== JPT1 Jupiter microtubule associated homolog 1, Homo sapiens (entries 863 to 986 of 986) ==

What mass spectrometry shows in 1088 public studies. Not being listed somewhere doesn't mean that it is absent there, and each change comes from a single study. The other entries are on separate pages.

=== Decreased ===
* DON vs untreated [human U937 promonocytic cells]: 2.1-fold (n=3)
* DON plus prostratin vs untreated [human U937 promonocytic cells]: 2.2-fold (n=3)
* TBXT-inhibiting DARPin D4 vs control DARPin E3_5, both with non-targeting sgRNA [human UM-Chor1 chordoma cells expressing Cas9]: 1.7-fold (n=3)
* 100 mM ethanol for 48 h vs untreated [human VL-17A cells (HepG2 derivative overexpressing alcohol dehydrogenase and CYP2E1)]: 1.7-fold (n=5)
* TA shRNA knockdown vs no knockdown, both with doxycycline for 9 days [human WaGa Merkel cell carcinoma cells]: 3.7-fold (n=3)
* TA shRNA knockdown vs wild type (10 days) [human WaGa Merkel cell carcinoma cells]: 3.7-fold (n=3)

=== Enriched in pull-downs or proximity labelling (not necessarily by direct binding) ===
* FLAG-AK2 pull-down vs empty vector pull-down, both SDA crosslinked in cells [anti-FLAG pull-downs from human 293 cells transfected with FLAG-AK2 vs anti-FLAG pull-downs from human 293 cells transfected with empty vector]: 3.4-fold (n=3)
* TurboID-HMGB2 pull-down vs nuclear-localized TurboID control [streptavidin pull-downs of biotinylated proteins from human A375 melanoma cells expressing TurboID-HMGB2 vs streptavidin pull-downs of biotinylated proteins from human A375 melanoma cells expressing nuclear-localized TurboID]: 2-fold (n=3)
* FLAG-TurboID-UPF1 vs FLAG-TurboID alone, in SMG7 knockout cells [streptavidin pull-downs of biotinylated proteins from human Flp-In T-REx 293 cells expressing FLAG-TurboID constructs]: quantified only in UPF1 SMG7 KO (n=3)
* TurboID-PARP7 pull-down vs parental cells without TurboID [streptavidin pull-downs of biotinylated proteins from human HAP1 cells]: quantified only in TurboID-PARP7 (n=3)
* BirA*-FLAG-HDLBP induced (doxycycline) vs uninduced, both with biotin [streptavidin pull-downs of biotinylated proteins from human HEK293 Flp-In T-REx cells carrying BirA*-FLAG-HDLBP]: quantified only in HDLBP BioID (n=2)
* TurboID-CFTR WT pull-down vs non-transfected cells [streptavidin pull-downs of biotinylated proteins from human HEK293 cells]: quantified only in TurboID-CFTR WT (n=4)
* TurboID-SCAPER pull-down vs untagged cells, both with combretastatin A4 [streptavidin pull-downs of biotinylated proteins from human Flp-In T-REx HEK293 cells]: quantified only in SCAPER CA4 (n=2)
* BioID2-RPA3 pull-down vs parental cells without bait, untreated [streptavidin pull-downs of biotinylated proteins from human HEK293 Flp-In T-REx cells]: quantified only in RPA3 untreated (n=3)
* APEX2-HspB2 with equimolar HspB3 vs APEX2-NLS control [streptavidin pull-downs of biotinylated proteins from human HEK293T cells]: 3.1-fold (n=2)
* BioID-Myc-EYA4 pull-down vs BioID-Myc alone [streptavidin pull-downs of biotinylated proteins from human HEK293T cells expressing BioID-Myc constructs]: 2.5-fold (n=4)
* split TurboID tau repeat domain proximity labeling vs mock transfection [streptavidin pull-downs of biotinylated proteins from human HEK293T cells]: quantified only in split TurboID TauRD (n=6)
* Kv1.3-TurboID fusion pull-down vs non-TurboID control pull-down [streptavidin pull-downs of biotinylated proteins from human Jurkat T cells]: quantified only in Kv1.3-TurboID (n=3)
* IFNAR2-TurboID vs Lyn11-GFP-TurboID, both with IFN-α2 for 20 min [streptavidin pull-downs of biotinylated proteins from human MRC-5/hTERT lung fibroblasts expressing TurboID fusions]: 2.8-fold (n=3)
* TurboID-Δ133p53α pull-down vs TurboID alone [streptavidin pull-downs from human U2OS Flp-In T-REx cells expressing TurboID fusions, induced with tetracycline for 24 h]: 2.5-fold (n=3)
* TurboID-Δ40p53α pull-down vs TurboID alone [streptavidin pull-downs from human U2OS Flp-In T-REx cells expressing TurboID fusions, induced with tetracycline for 24 h]: 4.7-fold (n=3)

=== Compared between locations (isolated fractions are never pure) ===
* primary adipocytes vs stromal vascular fraction [Homo sapiens]: 1.6-fold lower (n=7)
* CAF secretome vs colorectal cancer cell secretome [Homo sapiens culture medium]: 1.6-fold lower (n=9)
* nucleus vs cytosol, resting cells [Homo sapiens CD4+ T cells]: 7.1-fold lower (n=3)
* membrane/organelle fraction vs cytosol, resting cells [Homo sapiens CD4+ T cells]: 3.6-fold lower (n=3)
* DCX-YFP high vs DCX-YFP negative cells, time point 1 [FACS-sorted cells from human cerebral organoids carrying a DCX-YFP reporter]: 1.8-fold higher (n=3)
* nucleus vs cytoplasm in mock-infected cells [Homo sapiens cultured cells]: 5.3-fold lower (n=4)
* cultured fibroblasts vs cultured keratinocytes [Homo sapiens]: 2.3-fold higher (n=5)
* foreskin fibroblasts vs H9 embryonic stem cells [Homo sapiens]: 1.5-fold lower (n=3)
* foreskin fibroblasts vs HS980 embryonic stem cells [Homo sapiens]: 1.6-fold lower (n=3)
* HCT116 vs HCT15 cells, both with BSA vehicle [Homo sapiens]: 1.8-fold higher (n=6)
* hepatic stellate cells vs hepatocytes [Homo sapiens]: quantified only in Stellate cells (n=3)
* HepG2 cells vs PH5CH hepatocytes [Homo sapiens]: 2.1-fold lower (n=3)
* HUVECs vs iPSCs [Homo sapiens]: 4.6-fold higher (n=3)
* neurites vs somata, wild-type ZNF804A [Homo sapiens iPSC-derived cortical neurons]: 4.3-fold higher (n=5)
* KURAMOCHI vs NIHOVCAR3 cells [Homo sapiens]: 3.6-fold lower (n=6)
* KURAMOCHI vs CAOV3 cells [Homo sapiens]: 1.6-fold lower (n=6)
* nucleus vs whole cell input [human neural stem cells]: 2.8-fold lower (n=4)
* nucleus vs cytosol [human neural stem cells]: 2.1-fold lower (n=4)
* hSYN1::dTomato+ neurons vs SOX2::EGFP+ progenitors at day 60 [Homo sapiens]: 1.5-fold higher (n=3)
* hSYN1::dTomato+ neurons vs SOX2::EGFP+ progenitors at day 90 [Homo sapiens]: 1.6-fold higher (n=3)
* hSYN1::dTomato+ neurons vs SOX2::EGFP+ progenitors at day 120 [Homo sapiens]: 1.7-fold higher (n=3)
* ductal organoids vs exocrine tissue [Homo sapiens]: 11-fold higher (n=2)
* regulatory T cells vs conventional CD4+ T cells [Homo sapiens]: 1.7-fold higher (n=3)
* SCC-25 cells vs HSC-6 cells [Homo sapiens]: 2.3-fold lower (n=3)
* skull vs pelvis [Homo sapiens]: 1.8-fold higher (n=15)
* extracellular vesicles vs whole cell lysate [Homo sapiens trophectoderm stem cells]: 1.8-fold lower (n=6)

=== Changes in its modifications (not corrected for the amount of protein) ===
* S115 phosphorylation (Q9UK76): HBSS starvation (1 h) vs fed DMEM [human A549 cells]: 1.8-fold lower (n=6)
* S115 phosphorylation (Q9UK76): 10% serum (10 min) vs untreated [human cardiac myocytes (HCM) in culture]: 2.2-fold higher (n=4)
* S115 phosphorylation (Q9UK76): GLP-1 (100 nM) vs buffer with 10 mM glucose [human pancreatic islets from an organ donor]: 13-fold lower (n=4)
* S131 phosphorylation (Q9UK76): 10% serum (10 min) vs untreated [human cardiac myocytes (HCM) in culture]: 1.6-fold higher (n=4)
* S131 phosphorylation (Q9UK76): Salmonella infection for 2 h vs 30 min [human HCT116 cells]: 1.8-fold lower (n=3)
* S131 phosphorylation (Q9UK76): activation for 6 h vs unstimulated [human Jurkat T cells]: 2.5-fold lower (n=3)
* S131 phosphorylation (Q9UK76): MRTX1257 (24 h) vs DMSO [human MIA PaCa-2 pancreatic cancer cells]: 1.4-fold lower (n=4)
* S131 phosphorylation (Q9UK76): cisplatin for 24 h vs untreated, V5 control cells [human OVCAR5 ovarian cancer cells]: 2.2-fold lower (n=4)
* S131 phosphorylation (Q9UK76): cisplatin for 24 h vs untreated, V5-CT45 cells [human OVCAR5 ovarian cancer cells]: 2.1-fold lower (n=4)
* S131 phosphorylation (Q9UK76): LB-100 (4 µM, 12 h) vs untreated [human SW-480 colorectal adenocarcinoma cells]: 1.5-fold higher (n=4)
* S14 phosphorylation (Q9UK76): cisplatin for 24 h vs untreated, V5 control cells [human OVCAR5 ovarian cancer cells]: 8.4-fold lower (n=4)
* S14 phosphorylation (Q9UK76): cisplatin for 24 h vs untreated, V5-CT45 cells [human OVCAR5 ovarian cancer cells]: 4.4-fold lower (n=4)
* S14 phosphorylation (Q9UK76): vvDD-IL2 vaccinia virus infection vs mock [human PANC-1 pancreatic carcinoma cells]: 1.6-fold lower (n=4)
* S14 phosphorylation (Q9UK76): DYRK1B-SFB overexpression (doxycycline, 36 h) vs DYRK1B control line [human RPE1 epithelial cells]: 1.4-fold lower (n=2)
* S17 phosphorylation (Q9UK76): 30 min anti-IgM stimulation vs unstimulated, both with DMSO solvent [human BL-2 Burkitt lymphoma cells]: 2.6-fold higher (n=2)
* S17 phosphorylation (Q9UK76): LB-100 (4 µM, 12 h) vs untreated [human SW-480 colorectal adenocarcinoma cells]: 2.5-fold higher (n=4)
* S28 phosphorylation (Q9UK76): 10% serum (10 min) vs untreated [human BT-474 cells]: 2.1-fold higher (n=4)
* S28 phosphorylation (Q9UK76): Salmonella infection (30 min) vs uninfected [human HCT116 cells]: 1.7-fold lower (n=3)
* S28 phosphorylation (Q9UK76): LB-100 (4 µM, 12 h) vs untreated [human SW-480 colorectal adenocarcinoma cells]: quantified only in LB-100 (n=4)
* S31 phosphorylation (Q9UK76): 10% serum (10 min) vs untreated [human BT-474 cells]: 3.1-fold lower (n=4)
* S31 phosphorylation (Q9UK76): 10% serum (10 min) vs untreated [human cardiac myocytes (HCM) in culture]: 1.6-fold lower (n=4)
* S31 phosphorylation (Q9UK76): 10% serum (10 min) vs untreated [human DLD-1 cells]: 2.6-fold lower (n=4)
* S31 phosphorylation (Q9UK76): Salmonella infection (30 min) vs uninfected [human HCT116 cells]: 2.6-fold higher (n=3)
* S31 phosphorylation (Q9UK76): Salmonella infection (2 h) vs uninfected [human HCT116 cells]: 1.9-fold higher (n=3)
* S31 phosphorylation (Q9UK76): MRTX1257 (24 h) vs DMSO [human MIA PaCa-2 pancreatic cancer cells]: 2.1-fold higher (n=4)
* S31 phosphorylation (Q9UK76): 10% serum (10 min) vs untreated [human ML-1 cells]: 1.7-fold lower (n=4)
* S49 phosphorylation (Q9UK76): 30 min anti-IgM stimulation vs unstimulated, both with DMSO solvent [human BL-2 Burkitt lymphoma cells]: 1.6-fold lower (n=2)
* S61 phosphorylation (Q9UK76): okadaic acid vs untreated [human retinal pigment epithelial cells]: 1.8-fold higher (n=3)
* S70 phosphorylation (Q9UK76): CT45 siRNA vs control siRNA, carboplatin [human 59M ovarian cancer cells]: 8.4-fold lower (n=4)
* S70 phosphorylation (Q9UK76): 10% serum (10 min) vs untreated [human DLD-1 cells]: 8.1-fold lower (n=4)
* S70 phosphorylation (Q9UK76): DYRK1B-SFB overexpression (doxycycline, 36 h) vs DYRK1B control line [human RPE1 epithelial cells]: 1.3-fold lower (n=2)
* S70 phosphorylation (Q9UK76): MRTX1257 (72 h) vs DMSO [human SW837 colorectal cancer cells]: 1.5-fold lower (n=4)
* S71 phosphorylation (Q9UK76): hypoxia and glucose deprivation vs normoxia and glucose-replete [human 5637 bladder cancer cells]: quantified only in 5637 normoxia (n=3)
* S71 phosphorylation (Q9UK76): cisplatin for 24 h vs untreated, V5-CT45 cells [human OVCAR5 ovarian cancer cells]: 1.9-fold higher (n=4)
* S71 phosphorylation (Q9UK76): LB-100 (4 µM, 12 h) vs untreated [human SW-480 colorectal adenocarcinoma cells]: 2.5-fold higher (n=4)
* S79 phosphorylation (Q9UK76): 4 days vs 0 min of differentiation [human pluripotent stem cells differentiating into cerebral organoids]: 1.5-fold lower (n=4)
* S80 phosphorylation (Q9UK76): SCF (30 min) vs untreated [human skin-derived mast cells cultured from skin]: 1.7-fold higher (n=3)
* S80 phosphorylation (Q9UK76): SCF (30 min) vs untreated [human skin-derived mast cells cultured from foreskin tissue]: 1.7-fold higher (n=3)
* S80 phosphorylation (Q9UK76): 1 day vs 0 min of differentiation [human pluripotent stem cells differentiating into cerebral organoids]: 1.3-fold lower (n=4)
* S80 phosphorylation (Q9UK76): 4 days vs 0 min of differentiation [human pluripotent stem cells differentiating into cerebral organoids]: 1.5-fold lower (n=4)
* S80 phosphorylation (Q9UK76): 8 days vs 0 min of differentiation [human pluripotent stem cells differentiating into cerebral organoids]: 1.6-fold lower (n=4)
* S80 phosphorylation (Q9UK76): 10 µM L41 (72 h) vs untreated [human U251 glioblastoma cells]: 1.6-fold higher (n=4)
* S87 phosphorylation (Q9UK76): MRTX1257 (24 h) vs DMSO [human NCI-H358 lung cancer cells]: 1.4-fold lower (n=4)
* S87 phosphorylation (Q9UK76): MRTX1257 (72 h) vs DMSO [human NCI-H358 lung cancer cells]: 2-fold lower (n=4)
* S87 phosphorylation (Q9UK76): calcium ionophore-derived EVs (30 min) vs PBS [human HMEC-1 microvascular endothelial cells]: 2.6-fold higher (n=3)
* S87 phosphorylation (Q9UK76): activation for 6 h vs unstimulated [human Jurkat T cells]: 1.8-fold lower (n=3)
* S87 phosphorylation (Q9UK76): USP7 inhibitor (4 h) vs untreated [human retinal pigment epithelial cells]: 1.8-fold lower (n=2)
* S87 phosphorylation (Q9UK76): okadaic acid vs untreated [human retinal pigment epithelial cells]: 1.4-fold lower (n=3)
* S87 phosphorylation (Q9UK76): DYRK1B-SFB overexpression (doxycycline, 36 h) vs DYRK1B control line [human RPE1 epithelial cells]: 1.3-fold lower (n=2)
* S87 phosphorylation (Q9UK76): differentiated adipocytes (solvent) vs preadipocytes [differentiated human SGBS adipocytes at day 12 vs human SGBS preadipocytes]: 5.1-fold lower (n=4)
* S87 phosphorylation (Q9UK76): SCF (8 min) vs untreated [human skin-derived mast cells cultured from skin]: 2.3-fold higher (n=3)
* S87 phosphorylation (Q9UK76): SCF (30 min) vs untreated [human skin-derived mast cells cultured from skin]: 2.1-fold higher (n=3)
* S87 phosphorylation (Q9UK76): SCF (8 min) vs untreated [human skin-derived mast cells cultured from foreskin tissue]: 2.3-fold higher (n=3)
* S87 phosphorylation (Q9UK76): SCF (30 min) vs untreated [human skin-derived mast cells cultured from foreskin tissue]: 2.1-fold higher (n=3)
* S87 phosphorylation (Q9UK76): 4 days vs 0 min of differentiation [human pluripotent stem cells differentiating into cerebral organoids]: 1.5-fold higher (n=4)
* S87 phosphorylation (Q9UK76): 8 days vs 0 min of differentiation [human pluripotent stem cells differentiating into cerebral organoids]: 1.3-fold higher (n=4)
* S87 phosphorylation (Q9UK76): MRTX1257 (72 h) vs DMSO [human SW837 colorectal cancer cells]: 1.5-fold lower (n=4)
* S88 phosphorylation (Q9UK76): 30 min anti-IgM stimulation vs unstimulated, both with DMSO solvent [human BL-2 Burkitt lymphoma cells]: 1.4-fold higher (n=2)
* S88 phosphorylation (Q9UK76): MRTX1257 (24 h) vs DMSO [human NCI-H358 lung cancer cells]: 1.4-fold lower (n=4)
* S88 phosphorylation (Q9UK76): MRTX1257 (72 h) vs DMSO [human NCI-H358 lung cancer cells]: 1.7-fold lower (n=4)
* S88 phosphorylation (Q9UK76): cisplatin for 24 h vs untreated, V5-CT45 cells [human OVCAR5 ovarian cancer cells]: 2.6-fold higher (n=4)
* S88 phosphorylation (Q9UK76): DYRK1B-SFB overexpression (doxycycline, 36 h) vs DYRK1B control line [human RPE1 epithelial cells]: 1.5-fold lower (n=2)
* S88 phosphorylation (Q9UK76): 4 days vs 0 min of differentiation [human pluripotent stem cells differentiating into cerebral organoids]: 1.5-fold higher (n=4)
* S88 phosphorylation (Q9UK76): 8 days vs 0 min of differentiation [human pluripotent stem cells differentiating into cerebral organoids]: 1.3-fold higher (n=4)
* S91 phosphorylation (Q9UK76): 30 min anti-IgM stimulation vs unstimulated, both with DMSO solvent [human BL-2 Burkitt lymphoma cells]: 1.3-fold higher (n=2)
* S92 phosphorylation (Q9UK76): Salmonella infection (30 min) vs uninfected [human HCT116 cells]: 5.9-fold higher (n=3)
* S92 phosphorylation (Q9UK76): Salmonella infection (2 h) vs uninfected [human HCT116 cells]: 4.9-fold higher (n=3)
* S92 phosphorylation (Q9UK76): activation for 6 h vs unstimulated [human Jurkat T cells]: 3.1-fold lower (n=3)
* S92 phosphorylation (Q9UK76): okadaic acid vs untreated [human retinal pigment epithelial cells]: 3.7-fold higher (n=3)
* S92 phosphorylation (Q9UK76): differentiated adipocytes (solvent) vs preadipocytes [differentiated human SGBS adipocytes at day 12 vs human SGBS preadipocytes]: 3.9-fold lower (n=4)
* T54 phosphorylation (Q9UK76): HBSS starvation (1 h) vs fed DMEM [human A549 cells]: 2.1-fold lower (n=6)
* T54 phosphorylation (Q9UK76): 30 min anti-IgM stimulation vs unstimulated, both with DMSO solvent [human BL-2 Burkitt lymphoma cells]: 1.8-fold lower (n=2)
* T54 phosphorylation (Q9UK76): vvDD-IL2 vaccinia virus infection vs mock [human PANC-1 pancreatic carcinoma cells]: 1.5-fold lower (n=4)
* T54 phosphorylation (Q9UK76): okadaic acid vs untreated [human retinal pigment epithelial cells]: 1.8-fold higher (n=3)
* T54 phosphorylation (Q9UK76): DYRK1B-SFB overexpression (doxycycline, 36 h) vs DYRK1B control line [human RPE1 epithelial cells]: 3.6-fold lower (n=2)
* T54 phosphorylation (Q9UK76): 8 days vs 0 min of differentiation [human pluripotent stem cells differentiating into cerebral organoids]: 1.3-fold lower (n=4)
* T54 phosphorylation (Q9UK76): LB-100 (4 µM, 12 h) vs untreated [human SW-480 colorectal adenocarcinoma cells]: 3.9-fold higher (n=4)